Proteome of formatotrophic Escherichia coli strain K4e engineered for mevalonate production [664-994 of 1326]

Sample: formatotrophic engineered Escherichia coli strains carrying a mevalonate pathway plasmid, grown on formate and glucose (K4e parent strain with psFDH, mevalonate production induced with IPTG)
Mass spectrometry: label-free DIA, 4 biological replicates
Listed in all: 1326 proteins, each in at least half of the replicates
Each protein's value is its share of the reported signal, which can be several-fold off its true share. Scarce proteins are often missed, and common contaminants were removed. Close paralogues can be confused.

Rank	Gene	Protein name	Abundance (ppm)
664	yecD	Isochorismatase family protein YecD	150
665	sspB	Stringent starvation protein B	150
666	ybdR	Uncharacterized zinc-type alcohol dehydrogenase-like protein YbdR	150
667	yfiQ	Uncharacterized protein YfiQ	150
668	ugpB	sn-glycerol-3-phosphate-binding periplasmic protein UgpB	150
669	atpC	ATP synthase epsilon chain	150
670	dadX	Alanine racemase, catabolic	150
671	gnsB	Protein GnsB	140
672	apt	Adenine phosphoribosyltransferase	140
673	hdeA	Acid stress chaperone HdeA	140
674	hscA	Chaperone protein HscA	140
675	erfK	Probable L,D-transpeptidase ErfK/SrfK	140
676	moeA	Molybdopterin molybdenumtransferase	140
677	xthA	Exodeoxyribonuclease III	140
678	speE	Spermidine synthase	140
679	ligA	DNA ligase	140
680	erpA	Iron-sulfur cluster insertion protein ErpA	140
681	elbB	Enhancing lycopene biosynthesis protein 2	140
682	seqA	Negative modulator of initiation of replication	140
683	sufS	Cysteine desulfurase	140
684	hpf	Ribosome hibernation promoting factor	140
685	purU	Formyltetrahydrofolate deformylase	140
686	glnQ	Glutamine transport ATP-binding protein GlnQ	140
687	yiiM	Protein YiiM	140
688	ydeI	Uncharacterized protein YdeI	140
689	pheA	P-protein	140
690	accB	Biotin carboxyl carrier protein of acetyl-CoA carboxylase	140
691	lpxB	Lipid-A-disaccharide synthase	140
692	sufC	Probable ATP-dependent transporter SufC	130
693	rseB	Sigma-E factor regulatory protein RseB	130
694	frdA	Fumarate reductase flavoprotein subunit	130
695	yadG	Uncharacterized ABC transporter ATP-binding protein YadG	130
696	nuoB	NADH-quinone oxidoreductase subunit B	130
697	ycbL	Uncharacterized protein YcbL	130
698	yhbO	Protein YhbO	130
699	tldD	Protein TldD	130
700	yhhA	Uncharacterized protein YhhA	130
701	lptE	LPS-assembly lipoprotein LptE	130
702	ygfF	Uncharacterized oxidoreductase YgfF	130
703	ghrA	Glyoxylate/hydroxypyruvate reductase A	130
704	msbA	Lipid A export ATP-binding/permease protein MsbA	130
705	yhbS	Uncharacterized N-acetyltransferase YhbS	130
706	yidC	Membrane protein insertase YidC	130
707	trpE	Anthranilate synthase component 1	130
708	yedD	Uncharacterized lipoprotein YedD	130
709	amn	AMP nucleosidase	130
710	ilvH	Acetolactate synthase isozyme 3 small subunit	130
711	yoaB	RutC family protein YoaB	130
712	gpsA	Glycerol-3-phosphate dehydrogenase	130
713	trmJ	tRNA (cytidine/uridine-2'-O-)-methyltransferase TrmJ	130
714	lsrB	Autoinducer 2-binding protein LsrB	130
715	otsB	Trehalose-6-phosphate phosphatase	130
716	htpX	Protease HtpX	130
717	artP	Arginine transport ATP-binding protein ArtP	130
718	rmf	Ribosome modulation factor	130
719	ysgA	Putative carboxymethylenebutenolidase	130
720	lpoB	Penicillin-binding protein activator LpoB	130
721	anmK	Anhydro-N-acetylmuramic acid kinase	130
722	ptsN	Nitrogen regulatory protein	120
723	yibN	Uncharacterized protein YibN	120
724	murG	UDP-N-acetylglucosamine--N-acetylmuramyl-(pentapeptide) pyrophosphoryl-undecaprenol N-acetylglucosamine transferase	120
725	frdB	Fumarate reductase iron-sulfur subunit	120
726	mlaD	Probable phospholipid ABC transporter-binding protein MlaD	120
727	cls	Cardiolipin synthase	120
728	msrB	Peptide methionine sulfoxide reductase MsrB	120
729	yodD	Uncharacterized protein YodD	120
730	proC	Pyrroline-5-carboxylate reductase	120
731	yihX	Alpha-D-glucose-1-phosphate phosphatase YihX	120
732	ygdH	LOG family protein YgdH	120
733	glf	UDP-galactopyranose mutase	120
734	yahO	Uncharacterized protein YahO	120
735	rdgC	Recombination-associated protein RdgC	120
736	def	Peptide deformylase	120
737	ycaR	UPF0434 protein YcaR	120
738	yohF	Uncharacterized oxidoreductase YohF	120
739	mtfA	Protein MtfA	120
740	solA	N-methyl-L-tryptophan oxidase	120
741	grxC	Glutaredoxin-3	120
742	uspD	Universal stress protein D	120
743	fmt	Methionyl-tRNA formyltransferase	120
744	yeiG	S-formylglutathione hydrolase YeiG	120
745	thiM	Hydroxyethylthiazole kinase	120
746	spy	Spheroplast protein Y	120
747	dnaN	DNA polymerase III subunit beta	120
748	ychF	Ribosome-binding ATPase YchF	120
749	ycgM	Uncharacterized protein YcgM	120
750	cmk	Cytidylate kinase	120
751	malP	Maltodextrin phosphorylase	120
752	narL	Nitrate/nitrite response regulator protein NarL	110
753	gatC	Galactitol permease IIC component	110
754	ytfQ	ABC transporter periplasmic-binding protein YtfQ	110
755	yhbW	Uncharacterized protein YhbW	110
756	gltD	Glutamate synthase	110
757	prpB	Methylisocitrate lyase	110
758	ygjR	Uncharacterized oxidoreductase YgjR	110
759	ygfB	UPF0149 protein YgfB	110
760	malY	Protein MalY	110
761	treF	Cytoplasmic trehalase	110
762	cra	Catabolite repressor/activator	110
763	avtA	Valine--pyruvate aminotransferase	110
764	folD	Bifunctional protein FolD	110
765	aroB	3-dehydroquinate synthase	110
766	yeaD	Putative glucose-6-phosphate 1-epimerase	110
767	ddlB	D-alanine--D-alanine ligase B	110
768	aroA	3-phosphoshikimate 1-carboxyvinyltransferase	110
769	secY	Protein translocase subunit SecY	110
770	yjbR	Uncharacterized protein YjbR	110
771	thiF	Sulfur carrier protein ThiS adenylyltransferase	110
772	yhfA	Protein YhfA	110
773	ahr	Aldehyde reductase Ahr	110
774	ftnA	Ferritin-1	110
775	yjdC	HTH-type transcriptional regulator YjdC	100
776	cpxP	Periplasmic protein CpxP	100
777	mog	Molybdopterin adenylyltransferase	100
778	prc	Tail-specific protease	100
779	phnA	Protein PhnA	100
780	plsX	Phosphate acyltransferase	100
781	ybhG	UPF0194 membrane protein YbhG	100
782	ilvE	Branched-chain-amino-acid aminotransferase	100
783	aroC	Chorismate synthase	99
784	rimM	Ribosome maturation factor RimM	97
785	ymdB	O-acetyl-ADP-ribose deacetylase	97
786	usg	USG-1 protein	96
787	rsuA	Ribosomal small subunit pseudouridine synthase A	96
788	yeiP	Elongation factor P-like protein	96
789	purD	Phosphoribosylamine--glycine ligase	96
790	nagA	N-acetylglucosamine-6-phosphate deacetylase	96
791	codA	Cytosine deaminase	95
792	mlaF	Probable phospholipid import ATP-binding protein MlaF	95
793	argH	Argininosuccinate lyase	95
794	mipA	MltA-interacting protein	94
795	lipA	Lipoyl synthase	94
796	uvrB	UvrABC system protein B	94
797	yciI	Protein YciI	93
798	fdhE	Protein FdhE	93
799	yqgE	UPF0301 protein YqgE	92
800	ubiD	3-octaprenyl-4-hydroxybenzoate carboxy-lyase	92
801	ppsR	Phosphoenolpyruvate synthase regulatory protein	92
802	kgtP	Alpha-ketoglutarate permease	91
803	fpr	Ferredoxin--NADP reductase	91
804	znuA	High-affinity zinc uptake system protein ZnuA	91
805	dapB	4-hydroxy-tetrahydrodipicolinate reductase	91
806	mrp	Protein mrp	91
807	rpoS	RNA polymerase sigma factor RpoS	91
808	yggL	Uncharacterized protein YggL	90
809	fruA	PTS system fructose-specific EIIBC component	90
810	moaC	Cyclic pyranopterin monophosphate synthase accessory protein	90
811	mpl	UDP-N-acetylmuramate:L-alanyl-gamma-D-glutamyl-meso-diaminopimelate ligase	90
812	fre	NAD(P)H-flavin reductase	90
813	ygiC	Putative acid--amine ligase YgiC	89
814	aslA	Arylsulfatase	88
815	ribD	Riboflavin biosynthesis protein RibD	88
816	trpC	Tryptophan biosynthesis protein TrpCF	88
817	lpxD	UDP-3-O-(3-hydroxymyristoyl)glucosamine N-acyltransferase	88
818	fepA	Ferrienterobactin receptor	88
819	yeaK	Uncharacterized protein YeaK	87
820	metJ	Met repressor	87
821	tyrR	Transcriptional regulatory protein TyrR	87
822	nrdB	Ribonucleoside-diphosphate reductase 1 subunit beta	86
823	corC	Magnesium and cobalt efflux protein CorC	85
824	ecnB	Entericidin B	85
825	fucO	Lactaldehyde reductase	85
826	fruB	Multiphosphoryl transfer protein	85
827	xylB	Xylulose kinase	85
828	ppiA	Peptidyl-prolyl cis-trans isomerase A	85
829	thrB	Homoserine kinase	85
830	murC	UDP-N-acetylmuramate--L-alanine ligase	85
831	ydcI	Uncharacterized HTH-type transcriptional regulator YdcI	84
832	yjgR	Uncharacterized protein YjgR	84
833	lolA	Outer-membrane lipoprotein carrier protein	84
834	argA	Amino-acid acetyltransferase	84
835	sbmC	DNA gyrase inhibitor	83
836	ybgK	Uncharacterized protein YbgK	83
837	zipA	Cell division protein ZipA	82
838	potA	Spermidine/putrescine import ATP-binding protein PotA	82
839	pyrH	Uridylate kinase	82
840	aroE	Shikimate dehydrogenase	82
841	mnmE	tRNA modification GTPase MnmE	82
842	yifE	UPF0438 protein YifE	82
843	rraB	Regulator of ribonuclease activity B	82
844	rnk	Regulator of nucleoside diphosphate kinase	81
845	murD	UDP-N-acetylmuramoylalanine--D-glutamate ligase	81
846	yrdA	Protein YrdA	81
847	fucI	L-fucose isomerase	81
848	wbbI	Beta-1,6-galactofuranosyltransferase WbbI	81
849	proB	Glutamate 5-kinase	80
850	loiP	Metalloprotease LoiP	80
851	purF	Amidophosphoribosyltransferase	80
852	cpdB	2',3'-cyclic-nucleotide 2'-phosphodiesterase/3'-nucleotidase	79
853	nagE	PTS system N-acetylglucosamine-specific EIICBA component	79
854	ftsA	Cell division protein FtsA	79
855	tyrA	T-protein	78
856	rspA	Starvation-sensing protein RspA	77
857	pitA	Low-affinity inorganic phosphate transporter 1	77
858	ydiZ	Uncharacterized protein YdiZ	77
859	ribB	3,4-dihydroxy-2-butanone 4-phosphate synthase	77
860	ygiW	Protein YgiW	77
861	yfgM	UPF0070 protein YfgM	77
862	gpt	Xanthine phosphoribosyltransferase	76
863	pdxH	Pyridoxine/pyridoxamine 5'-phosphate oxidase	75
864	yffS	Uncharacterized protein YffS	75
865	cspD	Cold shock-like protein CspD	75
866	purE	N5-carboxyaminoimidazole ribonucleotide mutase	75
867	argE	Acetylornithine deacetylase	75
868	rbsD	D-ribose pyranase	74
869	gsiB	Glutathione-binding protein GsiB	74
870	yiiD	Uncharacterized protein YiiD	74
871	pth	Peptidyl-tRNA hydrolase	74
872	yddH	Uncharacterized protein YddH	73
873	yejM	Inner membrane protein YejM	73
874	mak	Fructokinase	72
875	entB	Isochorismatase	72
876	iscR	HTH-type transcriptional regulator IscR	72
877	pncB	Nicotinate phosphoribosyltransferase	72
878	cydC	ATP-binding/permease protein CydC	72
879	yggS	UPF0001 protein YggS	71
880	serB	Phosphoserine phosphatase	71
881	trpR	Trp operon repressor	71
882	hemY	Protein HemY	70
883	tsaC	Threonylcarbamoyl-AMP synthase	70
884	yihD	Protein YihD	70
885	csrA	Carbon storage regulator	70
886	selA	L-seryl-tRNA(Sec) selenium transferase	69
887	aroK	Shikimate kinase 1	68
888	rlmL	Ribosomal RNA large subunit methyltransferase K/L	68
889	aphA	Class B acid phosphatase	68
890	rfbB	dTDP-glucose 4,6-dehydratase 1	68
891	nanR	Transcriptional regulator NanR	68
892	bolA	Protein BolA	68
893	pstS	Phosphate-binding protein PstS	67
894	ybdK	Carboxylate-amine ligase YbdK	67
895	rsmC	Ribosomal RNA small subunit methyltransferase C	67
896	yajL	Chaperone protein YajL	67
897	kdgK	2-dehydro-3-deoxygluconokinase	67
898	fnr	Fumarate and nitrate reduction regulatory protein	66
899	sufD	FeS cluster assembly protein SufD	66
900	blc	Outer membrane lipoprotein Blc	66
901	fadB	Fatty acid oxidation complex subunit alpha	66
902	folX	D-erythro-7,8-dihydroneopterin triphosphate epimerase	66
903	hflD	High frequency lysogenization protein HflD	66
904	cysB	HTH-type transcriptional regulator CysB	66
905	yicH	Uncharacterized protein YicH	65
906	ppk	Polyphosphate kinase	65
907	metF	5,10-methylenetetrahydrofolate reductase	65
908	slyA	Transcriptional regulator SlyA	65
909	rplW	50S ribosomal protein L23	64
910	araF	L-arabinose-binding periplasmic protein	63
911	wzzB	Chain length determinant protein	63
912	ydjN	Uncharacterized symporter YdjN	63
913	cydB	Cytochrome bd-I ubiquinol oxidase subunit 2	63
914	alaC	Glutamate-pyruvate aminotransferase AlaC	63
915	lgt	Prolipoprotein diacylglyceryl transferase	63
916	smpB	SsrA-binding protein	62
917	yfeX	Probable deferrochelatase/peroxidase YfeX	62
918	nadR	Trifunctional NAD biosynthesis/regulator protein NadR	62
919	orn	Oligoribonuclease	61
920	cysH	Phosphoadenosine phosphosulfate reductase	61
921	dut	Deoxyuridine 5'-triphosphate nucleotidohydrolase	60
922	rnpA	Ribonuclease P protein component	60
923	alaA	Glutamate-pyruvate aminotransferase AlaA	60
924	tehB	Tellurite methyltransferase	60
925	ansA	L-asparaginase 1	60
926	iciA	Chromosome initiation inhibitor	59
927	yraR	Uncharacterized protein YraR	59
928	nagD	Ribonucleotide monophosphatase NagD	59
929	ydhR	Putative monooxygenase YdhR	59
930	plsB	Glycerol-3-phosphate acyltransferase	59
931	rluB	Ribosomal large subunit pseudouridine synthase B	59
932	lepB	Signal peptidase I	58
933	sohB	Probable protease SohB	58
934	copA	Copper-exporting P-type ATPase A	58
935	nagB	Glucosamine-6-phosphate deaminase	58
936	proW	Glycine betaine/L-proline transport system permease protein ProW	58
937	nfsA	Oxygen-insensitive NADPH nitroreductase	58
938	rpoN	RNA polymerase sigma-54 factor	56
939	uxaC	Uronate isomerase	56
940	cca	Multifunctional CCA protein	56
941	ispB	Octaprenyl-diphosphate synthase	56
942	suhB	Inositol-1-monophosphatase	56
943	yegQ	Uncharacterized protease YegQ	55
944	sufA	Protein SufA	55
945	yihI	Der GTPase-activating protein YihI	54
946	kdsD	Arabinose 5-phosphate isomerase KdsD	54
947	rstA	Transcriptional regulatory protein RstA	54
948	dppB	Dipeptide transport system permease protein DppB	54
949	fadA	3-ketoacyl-CoA thiolase	54
950	putA	Bifunctional protein PutA	54
951	rluD	Ribosomal large subunit pseudouridine synthase D	53
952	thiL	Thiamine-monophosphate kinase	53
953	ybhB	UPF0098 protein YbhB	53
954	ypfH	Esterase YpfH	53
955	trmB	tRNA (guanine-N(7)-)-methyltransferase	53
956	rdgB	dITP/XTP pyrophosphatase	53
957	ybgJ	Uncharacterized protein YbgJ	53
958	thiB	Thiamine-binding periplasmic protein	52
959	ycdY	Chaperone protein YcdY	52
960	yidA	Sugar phosphatase YidA	52
961	uvrD	DNA helicase II	52
962	tam	Trans-aconitate 2-methyltransferase	51
963	arcB	Aerobic respiration control sensor protein ArcB	51
964	yjeI	Uncharacterized protein YjeI	51
965	rlpA	Rare lipoprotein A	50
966	proX	Glycine betaine-binding periplasmic protein	50
967	hrpA	ATP-dependent RNA helicase HrpA	50
968	nnr	Bifunctional NAD(P)H-hydrate repair enzyme Nnr	50
969	msbB	Lipid A biosynthesis (KDO)2-(lauroyl)-lipid IVA acyltransferase	49
970	yciF	Protein YciF	49
971	damX	Protein DamX	49
972	yhhX	Uncharacterized oxidoreductase YhhX	49
973	rsmJ	Ribosomal RNA small subunit methyltransferase J	49
974	iscA	Iron-binding protein IscA	48
975	ftsE	Cell division ATP-binding protein FtsE	48
976	mppA	Periplasmic murein peptide-binding protein	48
977	gshA	Glutamate--cysteine ligase	48
978	sufB	FeS cluster assembly protein SufB	48
979	zapA	Cell division protein ZapA	47
980	hemC	Porphobilinogen deaminase	47
981	nemA	N-ethylmaleimide reductase	47
982	yceI	Protein YceI	47
983	queC	7-cyano-7-deazaguanine synthase	47
984	yfcZ	UPF0381 protein YfcZ	46
985	yaiE	UPF0345 protein YaiE	46
986	wzzE	Lipopolysaccharide biosynthesis protein WzzE	46
987	yhiH	Uncharacterized ABC transporter ATP-binding protein YhiH	45
988	thyA	Thymidylate synthase	45
989	yqjE	Inner membrane protein YqjE	45
990	stpA	DNA-binding protein StpA	45
991	ytfP	Gamma-glutamylcyclotransferase family protein YtfP	45
992	dosC	Diguanylate cyclase DosC	45
993	lacY	Lactose permease	44
994	nfi	Endonuclease V	44